**Felis catus ARHGDIB, Rho GDP dissociation inhibitor beta**

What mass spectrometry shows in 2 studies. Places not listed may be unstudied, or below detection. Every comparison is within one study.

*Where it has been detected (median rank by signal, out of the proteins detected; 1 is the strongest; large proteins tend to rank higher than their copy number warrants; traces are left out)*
* renal cortex	#480 of 2600 (1 study)
* renal medulla	#680 of 2400 (1 study)
* connective tissue	#1100 of 1800 (1 study)